# RHTO_06473, Nuclear pore complex protein Nup155 in Rhodotorula toruloides [M7WKJ0]

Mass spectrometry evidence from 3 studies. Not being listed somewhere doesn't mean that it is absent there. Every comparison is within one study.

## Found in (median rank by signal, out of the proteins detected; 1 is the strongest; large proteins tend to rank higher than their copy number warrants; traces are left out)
cultured cells  #1100 of 2800 (3 studies, 1100 to 1300)

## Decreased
Rhodotorula toruloides cells grown on xylose in batch bioreactors; 120 h stationary phase vs 48 h exponential phase: 1.7× (n=3)
Rhodotorula toruloides cells grown on xylose in batch bioreactors; 168 h late stationary phase vs 48 h exponential phase: 1.7× (n=3)